# Yeast gid9 deletion versus wild type on glucose: whole-cell proteome

Gid9 (also called Fyv10) is a RING-like subunit of the catalytic core of the GID ubiquitin ligase, so its loss inactivates the complex whichever substrate receptor is bound. Cells lacking gid9 were compared with wild type, both growing on glucose. On glucose the ligase mainly works with the receptor Gid4 to clear gluconeogenic enzymes.

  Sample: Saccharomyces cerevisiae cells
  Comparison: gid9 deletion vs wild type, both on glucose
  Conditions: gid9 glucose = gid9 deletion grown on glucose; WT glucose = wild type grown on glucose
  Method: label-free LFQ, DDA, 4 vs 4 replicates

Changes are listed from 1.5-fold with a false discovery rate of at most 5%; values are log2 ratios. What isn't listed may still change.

Of 2833 proteins compared, 8 were higher and 2 lower in “gid9 glucose” than in “WT glucose”.

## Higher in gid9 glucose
symbol	protein_name	log2_fold_change	consistent_replicates
MDH2	Malate dehydrogenase, cytoplasmic	+2.1	4/4
BAT2	Branched-chain-amino-acid aminotransferase, cytosolic	+1.0	4/4
MAE1	NAD-dependent malic enzyme, mitochondrial	+1.0	4/4
OAC1	Mitochondrial oxaloacetate transport protein	+0.9	4/4
RPP2A	Large ribosomal subunit protein P2A	+0.8	4/4
LSC2	Succinate--CoA ligase [ADP-forming] subunit beta, mitochondrial	+0.7	4/4
AIM17	Probable oxidoreductase AIM17	+0.7	4/4
LEU1	3-isopropylmalate dehydratase	+0.6	4/4

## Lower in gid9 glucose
gene_name	protein_name	log2_fold_change	consistent_replicates
RGI1	Respiratory growth induced protein 1	-2.7	4/4
DIC1	Mitochondrial dicarboxylate transporter	-0.6	4/4

Cytosolic malate dehydrogenase (MDH2), a known GID substrate, rises most strongly. The short list otherwise features mitochondrial carbon-metabolism proteins such as malic enzyme, the oxaloacetate carrier and succinyl-CoA ligase, and respiratory-growth-induced protein RGI1 falls.